## Homo sapiens NAA11 – N-alpha-acetyltransferase 11

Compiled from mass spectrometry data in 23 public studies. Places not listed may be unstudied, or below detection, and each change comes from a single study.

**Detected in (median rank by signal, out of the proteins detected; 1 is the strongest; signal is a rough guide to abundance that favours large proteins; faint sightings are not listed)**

  B-ALL cells  rank 1200 of 1800 (1 study)
  sperm  rank 2400 of 5000 (3 studies, 1800 to 3800)
  head and neck squamous cell carcinoma tumor  rank 3300 of 9200 (1 study)
  K562 cells  rank 3300 of 7300 (5 studies, 2300 to 4800)
  A375 cells  rank 3800 of 8000 (2 studies, 2500 to 5100)
  1321N1 cells  rank 4800 of 11000 (1 study)
  H460 cells  rank 4000 of 6500 (1 study)
  SK-MEL-2 cells  rank 4000 of 6600 (1 study)
  Huh7 cells  rank 6300 of 9800 (3 studies, 3100 to 6800)

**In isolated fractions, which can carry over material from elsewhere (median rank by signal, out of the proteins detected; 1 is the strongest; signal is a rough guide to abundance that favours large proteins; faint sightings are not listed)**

  HEK293T cells, microsomes  rank 1300 of 6400 (1 study)

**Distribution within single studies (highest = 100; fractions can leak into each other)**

  K562 cells 100, SK-MEL-2 cells 88, BLM cells 23
  fractions of HEK293T cells: whole 100, microsomes 73, REEP5-positive ER membrane vesicles 27

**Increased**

  chronic BRAF-inhibitor resistant vs parental, both DMSO-treated [human K029A melanoma cells]: 12× (n=3)
  imatinib-resistant ImR vs parental K562, both drug-free [human K562 chronic myeloid leukemia cells and their imatinib-resistant derivative ImR]: 1.7× (n=4)
  EZH2 inhibitor vs DMSO [human OCI-Ly18 diffuse large B cell lymphoma cells]: 1.7× (n=4)
  DOT1L inhibitor plus EZH2 inhibitor vs DMSO [human OCI-Ly18 diffuse large B cell lymphoma cells]: 1.9× (n=4)

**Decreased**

  CR-1-31-B (10 nM, 36 h) vs DMSO [human A375 melanoma cells]: 1.7× (n=4)
  day 7 vs day 0 of differentiation [human imBMEP-A immortalized bone marrow erythroid progenitor cells]: 6.1× (n=8)
  PRLX-93936 (500 nM, 10 h) vs DMSO [human PANC-1 pancreatic cancer cells]: 1.9× (n=3)

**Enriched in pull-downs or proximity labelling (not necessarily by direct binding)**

  StcE E447D pull-down vs unenriched lysate [StcE E447D mucin pull-downs from human K562 leukemia cell lysate vs human K562 leukemia cell lysate]: 7× (n=3)

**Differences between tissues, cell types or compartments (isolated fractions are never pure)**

  microsomes vs cell lysate [human HEK293T cells expressing cleavable epitope-tagged REEP5]: 1.4× lower (n=3)
  microsomes vs cell lysate [human HEK293T cells expressing cleavable epitope-tagged SEC61b]: 1.6× lower (n=3)